Rnf40 (E3 ubiquitin-protein ligase BRE1B) in Rattus norvegicus

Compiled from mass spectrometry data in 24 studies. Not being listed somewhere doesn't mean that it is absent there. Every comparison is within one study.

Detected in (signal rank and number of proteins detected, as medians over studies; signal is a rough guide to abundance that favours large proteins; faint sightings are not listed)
- Sertoli cells | #79 of 4400 (1 study)
- spermatocytes | #110 of 4300 (1 study)
- spermatids | #360 of 4200 (1 study)
- INS-1 832/13 cells | #870 of 3200 (1 study)
- heart primordium | #1400 of 7200 (1 study)
- primitive heart tube | #1400 of 7100 (1 study)
- INS-1 cells | #1200 of 5000 (1 study)
- R28 cells | #1200 of 4200 (1 study)
- NR8383 cells | #2300 of 6000 (1 study)
- lateral septum | #1800 of 3800 (1 study)
- INS-1E cells | #3300 of 10000 (1 study)
- cardiomyocytes | #2700 of 4700 (2 studies, 2400 to 2900)
- neurointermediate lobe of pituitary | #3400 of 7400 (2 studies, 3300 to 3500)
- astrocytes | #2500 of 3700 (1 study)
- bone marrow mesenchymal stromal cells | #3600 of 7300 (1 study)
- cortical neurons | #2900 of 4700 (1 study)
- prostate | #2700 of 3900 (1 study)
- cerebellum molecular layer | #3100 of 5100 (1 study)
- atrial cardiomyocytes | #2900 of 4400 (1 study)
- hippocampus | #4700 of 8500 (2 studies, 4200 to 5300)
- cultured neuronal cells | #4100 of 6300 (1 study)
- glomerulus | #4100 of 6200 (1 study)
- kidney tubules | #4100 of 5900 (1 study)
- frontal cortex | #4600 of 6700 (1 study)

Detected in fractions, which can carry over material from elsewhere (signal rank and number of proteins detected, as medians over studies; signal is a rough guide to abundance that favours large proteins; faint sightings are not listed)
- INS-1E cells, membranes | #2000 of 9300 (1 study)

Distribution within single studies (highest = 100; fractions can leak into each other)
- fractions of INS-1E cells: membranes 100, cytoplasm 50, whole 50, nucleus 27

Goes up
- 3 days of differentiation vs undifferentiated myoblasts — membrane-enriched fraction of rat L6 myoblast cell line differentiated into myotubes — 1.5-fold (n=3)
- 7-day myotubes vs undifferentiated myoblasts — membrane-enriched fraction of rat L6 myoblast cell line differentiated into myotubes — 1.3-fold (n=3)

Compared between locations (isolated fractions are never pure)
- membrane fraction vs total lysate — Rattus norvegicus INS-1E cells — 1.5-fold higher (n=3)
- nucleus vs total lysate — Rattus norvegicus INS-1E cells — 1.9-fold lower (n=3)